# xenB Xenobiotic reductase in Pseudomonas aeruginosa

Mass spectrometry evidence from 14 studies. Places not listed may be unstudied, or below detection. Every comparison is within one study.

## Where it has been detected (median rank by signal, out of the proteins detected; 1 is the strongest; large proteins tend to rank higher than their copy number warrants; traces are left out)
* cultured cells [no. 870 of 2800 (10 studies, middle half 410 to 1000)]
* cultured cells (Pseudomonas aeruginosa with Pseudomonas phage phiKZ) [no. 990 of 3000 (2 studies, 840 to 1100)]
* cultured cells (Pseudomonas aeruginosa with Pseudomonas phage WCHPA-P1) [no. 1500 of 3400 (1 study)]
* intracellular in epithelial cells (Pseudomonas aeruginosa with Homo sapiens) [no. 2000 of 4200 (1 study)]

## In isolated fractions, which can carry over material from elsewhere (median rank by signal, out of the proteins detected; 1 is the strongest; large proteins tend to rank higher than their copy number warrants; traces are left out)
* cultured cells, cell surface [no. 220 of 930 (1 study)]
* cultured cells, soluble fraction [no. 660 of 2200 (1 study)]

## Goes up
* oxaborole-resistant mutant 5 vs wild type [Pseudomonas aeruginosa cultured in LB medium to early stationary phase]: 7.5× (n=4)
* oxaborole-resistant mutant 7 vs wild type [Pseudomonas aeruginosa cultured in LB medium to early stationary phase]: 7.2× (n=4)
* oxaborole-resistant mutant 10 vs wild type [Pseudomonas aeruginosa cultured in LB medium to early stationary phase]: 5.5× (n=4)
* oxaborole-resistant mutant 11 vs wild type [Pseudomonas aeruginosa cultured in LB medium to early stationary phase]: 7.3× (n=4)

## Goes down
* carbenicillin (4 h) vs untreated 4 h control [Pseudomonas aeruginosa clinical isolate LESB58 grown in cation-adjusted Mueller-Hinton broth]: 1.8× (n=4)